# FMO3 (Dimethylaniline monooxygenase), Sus scrofa [I3LS94]

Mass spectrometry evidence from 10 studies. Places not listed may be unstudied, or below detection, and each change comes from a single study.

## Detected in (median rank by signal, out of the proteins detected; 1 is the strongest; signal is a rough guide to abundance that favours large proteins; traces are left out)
* liver  #790 of 3700 (2 studies, 230 to 1400)
* kidney  #760 of 3300 (1 study)
* lung  #1200 of 2800 (2 studies, 530 to 1900)
* lung lower lobe  #1900 of 3200 (1 study)
* pancreas  #2700 of 6500 (2 studies, 890 to 4500)
* lung upper lobe  #2000 of 2900 (1 study)
* lung  #3000 of 6100 (1 study)

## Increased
* backfat of Ningxiang barrow pigs; 240 days vs 60 days of age: 1.9× (n=3)
* backfat of Ningxiang barrow pigs; 360 days vs 60 days of age: 1.9× (n=3)